**Ileum proteome of post-weaned crossbred piglets fed a 10% Spirulina diet versus a cereal and soybean meal control diet**

Male post-weaned piglets were fed either a cereal and soybean meal diet or the same diet with 10% Spirulina. Spirulina is the dried biomass of the protein-rich cyanobacterium Arthrospira, used as an alternative feed protein source. The two diets were matched for energy and protein. Proteins were extracted from whole ileum tissue and compared by isobaric-tag quantification.

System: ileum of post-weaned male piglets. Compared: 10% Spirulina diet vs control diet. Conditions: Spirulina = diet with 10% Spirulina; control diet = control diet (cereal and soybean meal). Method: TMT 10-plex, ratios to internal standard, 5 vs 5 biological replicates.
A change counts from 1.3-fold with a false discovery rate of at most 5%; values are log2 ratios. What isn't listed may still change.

Of 539 proteins compared, 1 was higher and none lower in “Spirulina” than in “control diet”.

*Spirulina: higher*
{"Gene name": "SLA-12", "Description": "MHC class I antigen", "Log2 fold change": "+0.5"}

The protein found higher with Spirulina is an MHC class I antigen (SLA-12), a swine leukocyte antigen that presents intracellular peptides to CD8 T cells. Class I genes are highly polymorphic in outbred pigs, so peptide-level detection of a particular allele can partly reflect which animals carry it. Whole ileum also contains lymphoid tissue such as Peyer's patches, whose share varies between samples.